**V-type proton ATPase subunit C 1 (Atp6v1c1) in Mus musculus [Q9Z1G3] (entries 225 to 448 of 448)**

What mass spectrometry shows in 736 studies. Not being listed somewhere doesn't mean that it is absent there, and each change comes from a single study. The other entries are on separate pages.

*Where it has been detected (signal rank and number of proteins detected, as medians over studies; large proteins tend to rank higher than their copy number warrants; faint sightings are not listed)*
activated CD4+ T cells — #1800 of 4600 (2 studies, 1600 to 2000)
ovary — #2300 of 6900 (2 studies, 1100 to 3400)
monocytic MDSCs — #1200 of 1900 (1 study)
paw skin — #2300 of 6900 (2 studies)
natural killer cells — #1900 of 4600 (2 studies, 1700 to 2100)
Hoxb8-FL cells — #1400 of 2600 (1 study)
muscle — #1600 of 3500 (1 study)
granulosa cells — #1600 of 3200 (1 study)
stomach — #2500 of 7700 (3 studies, 2200 to 3300)
tendon — #1700 of 3600 (1 study)
sperm — #2000 of 4600 (2 studies, 1500 to 2400)
right atrium — #2100 of 5500 (2 studies, 2000 to 2300)
thoracic aorta — #2600 of 7900 (1 study)
CD8+ T cells — #2400 of 6700 (12 studies, middle half 1700 to 2600)
left atrium — #2100 of 5300 (2 studies)
Th2 cells — #2500 of 7200 (2 studies, 2000 to 2900)
MEF cells — #2100 of 5100 (1 study)
proximal colon — #2300 of 5900 (1 study)
Y1 cells — #1700 of 3400 (1 study)
large intestine — #2600 of 7300 (1 study)
head — #2300 of 5800 (1 study)
somites — #2600 of 7500 (1 study)
distal colon — #2300 of 6000 (1 study)
gonadal adipose tissue — #2400 of 6400 (1 study)
anterior presomitic mesoderm — #2700 of 7500 (1 study)
heart — #2100 of 4700 (19 studies, middle half 1800 to 2600)
Paneth cells — #2100 of 4600 (1 study)
subcutaneous white adipose tissue — #2400 of 6100 (3 studies, 2100 to 2800)
skeletal muscle — #1900 of 3800 (8 studies, middle half 1500 to 2400)
C2C12 myotubes — #1900 of 3800 (3 studies, 1600 to 2200)
Paneth cells (Mus musculus with Salmonella enterica) — #2100 of 4600 (1 study)
posterior presomitic mesoderm — #2700 of 7400 (1 study)
ileum — #2400 of 6100 (1 study)
blood myeloid cells — #2400 of 6000 (1 study)
liver — #2300 of 5300 (62 studies, middle half 1800 to 2800)
small cell lung cancer cells — #2400 of 5700 (1 study)
right ventricle — #2300 of 4900 (3 studies, 2200 to 2600)
muscle stem cells — #2700 of 6900 (1 study)
Hoxb8 progenitor cells — #2200 of 4800 (1 study)
intestinal organoids — #2200 of 4600 (3 studies, 1700 to 2800)
marginal zone B cells — #2300 of 4900 (1 study)
liver endothelial cells — #2100 of 4100 (1 study)
splenic marginal zone B cells — #2300 of 4900 (1 study)
mIMCD-3 cells — #2400 of 5100 (2 studies, 1900 to 2800)
lineage-negative bone marrow cells — #2100 of 4000 (1 study)
T cells — #2600 of 6100 (3 studies, 1500 to 2800)
bone marrow pro/pre-B cells — #2200 of 4200 (1 study)
glomerular endothelial cells — #2100 of 4000 (1 study)
jejunum — #2500 of 5400 (3 studies, 2400 to 2900)
mesangial cells — #2000 of 3500 (1 study)
prostate — #1900 of 3100 (2 studies)
quadriceps muscle — #2300 of 4200 (2 studies, 1700 to 2800)
preCFU-E bone marrow progenitors — #2300 of 4400 (1 study)
γδT17 cells — #2700 of 6100 (1 study)
KP-1 cells — #2100 of 3600 (1 study)
primary myoblasts — #2500 of 5000 (2 studies, 2400 to 2600)
small intestine — #2900 of 6900 (1 study)
aorta — #2100 of 3600 (3 studies, 1000 to 2200)
left ventricle — #2500 of 4900 (4 studies, 2200 to 2900)
naive CD8+ T cells — #2500 of 4700 (2 studies, 2400 to 2500)
colon — #2400 of 4400 (8 studies, middle half 2100 to 2700)
rectus femoris muscle — #1900 of 2700 (1 study)
pancreatic epithelial cells — #2700 of 5400 (1 study)
KPK cells — #2200 of 3700 (1 study)
cortical GFP-negative cells — #2400 of 3900 (2 studies, 2200 to 2500)
small intestine epithelium — #2500 of 4200 (2 studies, 2400 to 2500)
preMegE bone marrow progenitors — #2500 of 4200 (1 study)
activated splenocytes — #2700 of 5000 (1 study)
hippocampal graft (Homo sapiens with Mus musculus) — #3400 of 7600 (1 study)
cardiac outflow tract — #3100 of 6200 (1 study)
gastrocnemius muscle — #2700 of 4700 (2 studies, 2500 to 2900)
cecum — #2600 of 4200 (1 study)
back skin — #2500 of 3600 (1 study)
naive CD4+ T cells — #2600 of 3800 (1 study)
fetal liver HSPCs — #2600 of 3800 (1 study)
retinal progenitor cells — #3100 of 4700 (1 study)
intestinal epithelial cells — #4000 of 7300 (1 study)

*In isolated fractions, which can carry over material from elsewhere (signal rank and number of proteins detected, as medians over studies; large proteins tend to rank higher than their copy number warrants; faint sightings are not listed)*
brain, synaptic vesicles — #68 of 3100 (1 study)
striatum synaptosomes, synaptosomes — #110 of 2500 (1 study)
brain, synaptoneurosomes — #150 of 4300 (1 study)
hippocampus, cytosol — #220 of 7800 (1 study)
cerebral cortex, synaptic fraction — #100 of 1700 (1 study)
kidney, integral membranes — #110 of 1700 (1 study)
RAW264.7 cells, phagosomes — #140 of 2800 (1 study)
cerebral cortex, cytosol — #250 of 8200 (1 study)
cerebral cortex, synaptoneurosomes — #210 of 5500 (2 studies, 180 to 230)
cerebral cortex, synaptosomes — #230 of 6400 (2 studies, 160 to 290)
cortical neuron neurites, neurites — #210 of 4500 (1 study)
hippocampus, synaptosomes — #200 of 3900 (6 studies, 90 to 310)
bone marrow-derived dendritic cells, phagosomes — #160 of 2300 (1 study)
spinal cord, insoluble fraction — #210 of 3800 (1 study)
hippocampus, P2 membrane fraction — #190 of 2900 (1 study)
brain, synaptosomes — #160 of 1800 (1 study)
striatum, synaptosomes — #250 of 4300 (2 studies, 150 to 350)
hippocampus, FACS-sorted mossy fiber synaptosomes — #200 of 2400 (1 study)
striatum, extracellular vesicles — #120 of 790 (1 study)
brain, extracellular vesicles — #200 of 2100 (3 studies, 140 to 340)
MH-S cells, extracellular vesicles — #290 of 4300 (1 study)
bone marrow-derived macrophages, phagosomes — #210 of 2100 (1 study)
inferior colliculus, synaptosome-enriched P2 fraction — #320 of 4700 (1 study)
hippocampus, synaptic membranes — #250 of 2900 (1 study)
brain, membranes — #300 of 3700 (4 studies, 160 to 390)
synaptosomes — #240 of 2300 (2 studies, 220 to 270)
forebrain, integral membranes — #220 of 1900 (1 study)
retina, membranes — #270 of 2600 (2 studies, 170 to 370)
striatum, synaptic membranes — #280 of 2700 (2 studies, 230 to 340)
prefrontal cortex, synaptic membranes — #320 of 3100 (1 study)
brain, myelin — #190 of 1000 (3 studies, 130 to 450)
cerebellum, synaptic membranes — #330 of 3000 (1 study)
brain and spinal cord, myelin — #400 of 4400 (1 study)
cortical neuron soma, soma — #460 of 5800 (1 study)
kidney, extracted fraction — #300 of 2300 (1 study)
frontal cortex, synaptosomes — #350 of 2800 (1 study)
striatum, synaptic mitochondria — #210 of 1000 (1 study)
cortical neurons, membranes — #380 of 2100 (1 study)
brain, mitochondria — #420 of 2400 (3 studies, 280 to 470)
gonadal white adipocytes, culture medium — #800 of 6900 (1 study)
brown adipose tissue, mitochondria — #790 of 4300 (1 study)
bone marrow, cytoplasm — #1100 of 7300 (1 study)
C2C12 cells, cytoplasm — #1100 of 6900 (1 study)
heart left ventricle, soluble fraction — #1100 of 5500 (1 study)
bone marrow, membranes — #1400 of 8500 (1 study)
lung, extracellular vesicles — #950 of 3600 (1 study)
brain microvessels, microvascular fragments — #1500 of 9100 (1 study)
kidney, nuclear extract — #1400 of 7200 (1 study)
C2C12 cells, nucleus — #1300 of 5800 (1 study)
stem cells, chromatin — #1200 of 4300 (1 study)
gastrocnemius muscle, soluble fraction — #1200 of 4300 (1 study)
small intestinal epithelial cells, membranes — #1500 of 6400 (1 study)
brain endothelial cells, extracellular vesicles — #1400 of 4900 (1 study)
small intestinal epithelial cells, cytosol — #1400 of 4900 (1 study)
mesothelial cells, membranes — #1600 of 6000 (1 study)
embryonic stem cells, nucleus — #1800 of 6700 (1 study)

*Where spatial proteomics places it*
cytosol — RAW264.7 cells
cytoplasm — liver

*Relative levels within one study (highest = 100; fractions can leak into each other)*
germinal vesicle oocytes 100, metaphase II oocytes 95, 1-cell embryo 86, 2-cell embryo 65, down to blastocyst 38
skeletal muscle 100, telencephalon 74, cerebellum 58, spleen 39, down to heart 20
brain 100, kidney 56, liver 15
kidney 100, lung 48, spleen 30, thymus 26
BV-2 cells 100, cultured microglia 89, microglia 16
brain 100, kidney 55, liver 19
brain 100, kidney 46, bone marrow 17, lung 13, down to small intestine 4
dorsal spinal cord 100, sciatic nerve 37, dorsal root ganglion 31, paw skin 11
fractions of neural stem cells: cytosol 100, whole 68, nucleus 19
fractions of 4T1 cells: blebbisomes 100, 2800 g pellet 75, large extracellular vesicles 71, motile vesicles 47, down to small extracellular vesicles 42

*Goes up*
Lactobacillus reuteri lysate vs untreated, day 8 of differentiation — 3T3-L1 adipocytes differentiated in culture — 1.9x (n=4)
trametinib plus nintedanib (7 days) vs untreated — secreted proteins in concentrated culture supernatant of mouse 9091 pancreatic cancer cells — 1.7x (n=3)
high-fat diet vs normal chow diet — aorta arch of adult male Ldlr-/- mice — 2.3x (n=5)
activated vs naive — primary B cells from mouse lymph nodes — 1.7x (n=3)
anti-IgM (40 h) vs naive — B cells purified from lymph nodes of adult C57BL/6 mice — 1.7x (n=3)
4 weeks vs 1 week of age — brain of C57BL/6J mice — 2.3x (n=9)
adenine-induced chronic kidney disease vs control diet, both vehicle-treated — tibial cortical bone of adult male C57BL/6JCrl mice with bone marrow removed — 1.9x (n=5)
8 weeks high-fat diet vs 8 weeks regular chow — epididymal visceral white adipose tissue of mice — 2.8x (n=5)
4 weeks high-fat diet then 4 weeks chow vs 8 weeks regular chow — epididymal visceral white adipose tissue of mice — 2.8x (n=5)
heterozygous Chchd10 mutant knock-in vs wild type — heart tissue of mice — 1.3x (n=4)
cardiac-specific Cox10 knockout vs wild type — heart of young mice — 1.3x (n=5)
day 4 neutrophils vs day 0 progenitors, control cells — neutrophils differentiated from mouse Hoxb8 cells for 4 days vs mouse Hoxb8 cell-derived progenitors, before differentiation — 4.4x (n=3)
4 weeks vs 1 week of age — kidney of C57BL/6J mice — 2.5x (n=10)
hepatocyte-specific HyD-LIR-Venus expression (Alb-Cre) vs HyD-LIR flox/flox control without Cre — livers of 5-week-old HyD-LIR flox/flox mice — 1.6x
hepatocyte Tsc1 knockout vs wild type — livers of adult female mice after 24 h fasting — 1.3x (n=4)
hepatocyte Tsc1 knockout with RagA GTP vs wild type — livers of adult female mice after 24 h fasting — 1.4x (n=4)
liver-specific Lonp1 knockout vs wild type — liver of mice — 1.7x (n=3)
hepatocyte-specific Atg7 knockout vs control — cytoplasmic fraction of livers from 3-month-old C57BL/6 mice — 2.1x
hepatocyte Atg7 knockout with p62 S351A vs control — cytoplasmic fraction of livers from 3-month-old C57BL/6 mice — 1.8x
fast food-mimicking diet vs low-fat diet, both at 22 °C for 24 weeks — liver of adult male mice — 1.6x (n=6)
bleomycin vs saline, in Vcan heterozygous mice — lung tissue of mice — 5.1x (n=3)
IgE and IL-4 vs untreated — cultured primary mouse mast cells — 1.6x (n=4)
day 21 vs day 7 of osteogenic differentiation — matrix vesicles isolated from extracellular matrix of MC3T3-E1 mouse osteoblast cultures — 1.8x (n=3)
osmotic stress (sucrose 450 mosm/L, 24 h) vs control medium, both mock transfected — mouse embryonic fibroblast (MEF) cells — 1.7x (n=5)
osmotic stress (sucrose 450 mosm/L, 24 h) vs control medium, both Bpgm knockdown — mouse embryonic fibroblast (MEF) cells — 1.9x (n=5)
APP NL-G-F knock-in vs wild type, 12 months old — CD11b-positive microglia isolated from cerebrum of mice — 1.5x (n=3)
24 h activation with anti-CD3/CD28 vs resting, young mice — naive CD4+ T cells purified from spleens of mice — 2x (n=3)
Mycobacterium abscessus infection vs uninfected — microvesicles isolated from culture medium of mouse RAW 264.7 macrophages — 1.5x (n=3)
human aromatase overexpression (AROM+) vs wild type — testis of 11-month-old male mice — 1.9x (n=3)
high-fat diet vs control diet — visceral white adipose tissue of adult male C57BL/6 mice — 1.9x (n=6)
high-fat diet in low responders vs control diet — visceral white adipose tissue of adult male C57BL/6 mice — 1.5x (n=6)

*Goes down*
obese vs lean mice, SEC-isolated AdEVs — adipocyte-derived extracellular vesicles from epididymal white adipose tissue of male C57BL/6J mice, isolated by size-exclusion chromatography — 1.9x (n=4)
blastocyst vs full-grown oocyte — blastocysts from C57BL/6J female x PWK/PhJ male mice, cultured in vitro from 8-cell embryos vs full-grown oocytes of C57BL/6J female mice — 2.4x (n=2)
Fa2h knockout vs wild type, at 13 months of age — myelin purified from brains of mice — 1.4x (n=3)
wild-type C. rodentium-attached cells (6 dpi) vs uninfected — EpCAM+ colonic epithelial cells sorted from distal colon of C57BL/6 mice — 1.4x (n=3)
48 h of epiblast-like cell induction vs untreated — mouse embryonic stem cells (E14TG2a) differentiated towards epiblast-like cells — 1.7x (n=4)
72 h of epiblast-like cell induction vs untreated — mouse embryonic stem cells (E14TG2a) differentiated towards epiblast-like cells — 1.8x (n=4)
wild-type Citrobacter rodentium infection vs uninfected — intestinal epithelial cells isolated from the colon of mice — 1.4x (n=2)
unilateral ureteral obstruction vs sham operation — kidney of adult mice — 5.6x (n=5)
p62 T352A knock-in vs p62 wild type, both with hepatocyte Atg7 knockout — cytoplasmic fraction of livers from 3-month-old C57BL/6 mice — 1.7x
4F mini-oocytes (day 21) vs in vivo fully grown oocytes — oocyte-like cells (mini-oocytes) induced in culture from mouse embryonic stem cells vs fully grown oocytes collected from ovaries of mice — 2.3x (n=3)
8F mini-oocytes (day 21) vs in vivo fully grown oocytes — oocyte-like cells (mini-oocytes) induced in culture from mouse embryonic stem cells vs fully grown oocytes collected from ovaries of mice — 2.5x (n=3)
monocytic MDSC vs TAM — purified monocytic myeloid-derived suppressor cells differentiated ex vivo from bone marrow of C57BL/6 mice vs ex vivo differentiated bone marrow-derived myeloid cells of C57BL/6 mice cultured in B16F0-MCSF conditioned medium — 3.3x (n=3)
smooth muscle-specific LRP1 knockout vs wild type — superior mesenteric artery of 14-week-old mice — 2.1x (n=4)

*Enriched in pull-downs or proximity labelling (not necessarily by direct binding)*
Twinkle-K320E-APEX2 vs empty vector — APEX2 proximity-labelling streptavidin pull-downs from mouse C2C12 myoblasts — quantified only in K320E-APEX2 (n=3)
ATG7(1) pull-down vs empty vector pull-down — anti-FLAG pull-downs from Atg7 knockout mouse embryonic fibroblasts — 2.7x (n=3)
LysoTag lysosome IP vs mock IP, wild-type VPS35 — anti-HA pull-downs from immortalized mouse embryonic fibroblasts — 17x (n=6)
LysoTag lysosome IP vs mock IP, VPS35 D620N — anti-HA pull-downs from immortalized mouse embryonic fibroblasts — 23x (n=6)
LysoTag lysosome IP vs mock IP — anti-HA pull-downs from homozygous VPS35 D620N knock-in mouse embryonic fibroblasts — 14x (n=6)
photocatalyst CAT-S labeling vs no-catalyst control — streptavidin pull-downs of mitochondrial proximity-labeled proteins from dissociated kidney cells of healthy C57BL/6 mice — 2.5x (n=3)
LysoTag (L+) lysosome IP vs control (L-) IP — lysosome immunoprecipitates from liver of adult mice — 38x (n=3)
TMEM192-3xHA anti-HA LysoIP vs untagged background, cells without human APOE — anti-HA lysosome immunoprecipitates from mouse Neuro-2a neuroblastoma cells — 11x (n=3)
TMEM192-3xHA anti-HA LysoIP vs untagged background, cells expressing human APOE3 — anti-HA lysosome immunoprecipitates from mouse Neuro-2a neuroblastoma cells — 14x (n=3)
TMEM192-3xHA anti-HA LysoIP vs untagged background, cells expressing human APOE4 — anti-HA lysosome immunoprecipitates from mouse Neuro-2a neuroblastoma cells — 15x (n=3)
APEX2 labeling vs APEX2-negative control — streptavidin pull-downs from striatum of adult mice with APEX2 expressed in dopaminergic neurons — 7.4x (n=4)

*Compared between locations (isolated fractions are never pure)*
MoVes vs large EVs — extracellular vesicles from mouse 4T1 breast cancer cells — 1.7x lower (n=3)
brain capillary fraction vs whole brain lysate — Mus musculus — 4x lower (n=4)
isolated brain endothelial cells vs full brain tissue — Mus musculus — 6x lower (n=4)
dorsal spinal cord vs dorsal root ganglia — Mus musculus — 3.2x higher (n=6)
heart vs skeletal muscle — Mus musculus — 4.9x lower (n=4)
kidney vs brain — Mus musculus — 1.8x lower (n=2)
kidney vs liver, ZT4 — Mus musculus nuclear extract — 5.4x higher (n=3)
kidney vs liver, ZT7 — Mus musculus nuclear extract — 8.2x higher (n=3)
kidney vs liver, ZT10 — Mus musculus nuclear extract — 6.4x higher (n=3)
abscess vs cortex, 4 days post infection — Mus musculus — 1.9x lower (n=3)
left atrium vs left ventricle — heart tissue of mice — 1.9x higher (n=3)
liver vs brain — Mus musculus — 6.5x lower (n=2)
liver vs brain — Mus musculus — 5.2x lower (n=2)
lung vs kidney — Mus musculus — 2.4x lower (n=3)
lung vs liver, ZT7 — Mus musculus nuclear extract — 2.1x higher (n=3)
nucleus vs whole cell input — mouse neural stem cells — 3.6x lower (n=4)
nucleus vs cytosol — mouse neural stem cells — 5.4x lower (n=4)
pDC vs cDC1 — Mus musculus — 1.6x higher (n=4)
podocytes vs endothelial cells — Mus musculus — 1.7x higher (n=5)
exosomes vs parental cell lysate — Mus musculus T-cell blasts — 2.6x lower (n=3)
TIS vs parental cell lysate — Mus musculus T-cell blasts — 2.1x lower (n=3)

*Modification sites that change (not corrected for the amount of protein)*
Y143 phosphotyrosine (Q9Z1G3): Fgfr2 lacking exon 18 vs full-length Fgfr2 — mouse NMuMG mammary epithelial cells stably expressing the indicated construct — 1.6x higher (n=3)
Y367 phosphotyrosine (Q9Z1G3): Fgfr2 lacking exon 18 vs full-length Fgfr2 — mouse NMuMG mammary epithelial cells stably expressing the indicated construct — 2.1x higher (n=3)